## Polar and acidic metabolites in raw bell pepper (Capsicum annuum) fruit

Bell peppers from grocery stores were washed, cored, cut up, freeze-dried and ground to powder. Extracts were analysed by reversed-phase liquid chromatography–mass spectrometry in negative ion mode, which favours organic acids and other anionic compounds.

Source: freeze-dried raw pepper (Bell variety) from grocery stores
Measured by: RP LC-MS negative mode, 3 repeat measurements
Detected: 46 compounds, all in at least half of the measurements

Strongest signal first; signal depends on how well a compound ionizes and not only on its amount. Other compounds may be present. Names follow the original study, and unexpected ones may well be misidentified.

molecule	detected in
Citric acid	3/3
Aconitic acid	3/3
Pyroglutamic acid	3/3
Pyruvic acid	3/3
Histidine	3/3
3-Hydroxydecanoic acid	3/3
Galactosylglycerol	3/3
Pantothenic acid	3/3
N6-Acetyllysine	3/3
Butyric acid or Isobutyric acid	3/3
FA 7:0	3/3
Pantetheine	3/3
N-Acetylmethionine	3/3
Phosphoethanolamine	3/3
3-Hydroxyoctanoic acid	3/3
FA 8:0	3/3
4-Hydroxycinnamic acid	3/3
FA 6:0	2/3
Digalactosylglycerol (tentative)	3/3
Glycerol	3/3
FA 12:2 (tentative)	3/3
4-Hydroxybenzoic acid	3/3
O-Sulfotyrosine	3/3
Coniferin	3/3
FA 10:1 (tentative)	3/3
Thymine	3/3
2-Hydroxyarachidic acid (tentative)	3/3
LPA 18:2 (tentative)	3/3
Abscisic acid	3/3
2-Aminoadipic acid	3/3
Pantoic acid	3/3
S-Adenosylhomocysteine	3/3
3-Hydroxyhexanoic acid	3/3
LPG 16:0 (tentative)	3/3
N-Acetylphenylalanine	3/3
Octadecenedioic acid	3/3
FA 22:1	3/3
FA 20:2	3/3
N6-Carbamoylthreonyladenosine	3/3
Ferulic acid	3/3
N-Acetylisoleucine	3/3
N-Acetylvaline	3/3
FMN	3/3
N-Acetylleucine	2/3
3-(3-Amino-3-carboxypropyl)uridine (tentative)	3/3
N-Acetyltyrosine	2/3

Citric acid gives by far the strongest signal, followed by aconitic acid, its dehydration product and next intermediate in the citric acid cycle. Both are organic acids that ionize readily in negative mode. Smaller signals include the plant hormone abscisic acid and the phenylpropanoids 4-hydroxycinnamic acid, ferulic acid and coniferin.